**CAR 18:0;OH**

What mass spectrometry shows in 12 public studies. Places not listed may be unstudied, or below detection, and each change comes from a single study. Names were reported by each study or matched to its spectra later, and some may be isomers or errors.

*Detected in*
blood plasma (Mus musculus)  2 studies
liver (Mus musculus)  2 studies
melanoma xenograft tumor (Homo sapiens with Mus musculus)  1 study
feces (Homo sapiens)  1 study
left ventricle (Homo sapiens)  1 study
intestinal epithelial cells (Mus musculus)  1 study
inguinal adipose tissue (Mus musculus)  1 study
perigonadal adipose tissue (Mus musculus)  1 study
heart ventricle (Mus musculus)  1 study
cerebral cortex (Mus musculus)  1 study

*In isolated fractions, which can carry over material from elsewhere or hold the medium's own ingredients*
skeletal muscle, mitochondria (Homo sapiens)  1 study

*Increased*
plasma of mice bearing A375 human melanoma xenografts | long-chain triglyceride ketogenic diet vs control diet | 1.8-fold (n=11)
plasma of mice bearing A375 human melanoma xenografts | LCT-MCT ketogenic diet vs control diet | 1.5-fold (n=10)
plasma of mice bearing WM3000 human melanoma xenografts | LCT-MCT ketogenic diet vs control diet | 1.6-fold (n=12)
plasma of mice bearing WM3311 human melanoma xenografts | long-chain triglyceride ketogenic diet vs control diet | 1.7-fold (n=10)
feces of infants and young children | age 2 months vs birth | 8.1-fold (n=40)
feces of infants and young children | age 6 months vs birth | 2.4-fold (n=40)
intestinal epithelial cells from the proximal small intestine of adult Dars2 fl/fl mice | Dars2 knockout vs control, both Dars2 fl/fl mice given tamoxifen | 49-fold (n=8)
whole 7-day-old zebrafish larvae | ndufs2-/- vs wild type | quantified only in ndufs2 mutant (n=3)
WM3311 human melanoma xenograft tumors in mice | long-chain triglyceride ketogenic diet vs control diet | 1.6-fold (n=9)
ventricles of approximately 20-week-old female FVB/N mice | dnPI3K transgene (homozygous) vs non-transgenic, females | 2.8-fold (n=11)
ventricles of approximately 20-week-old female FVB/N mice | dnPI3K transgene (heterozygous) vs non-transgenic, females | 2.8-fold (n=10)
ventricles of approximately 20-week-old male FVB/N mice | dnPI3K transgene (heterozygous) vs non-transgenic, males | 4.6-fold (n=10)

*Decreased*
atria of approximately 20-week-old male FVB/N mice | dnPI3K transgene (homozygous) vs non-transgenic, males | 2-fold (n=7)
feces of infants and young children | age 24 months vs birth | 5.8-fold (n=40)
ventricles of approximately 20-week-old female FVB/N mice | caPI3K transgene (homozygous) vs non-transgenic, females | 1.7-fold (n=12)
ventricles of approximately 20-week-old female FVB/N mice | caPI3K transgene (heterozygous) vs non-transgenic, females | 2.5-fold (n=9)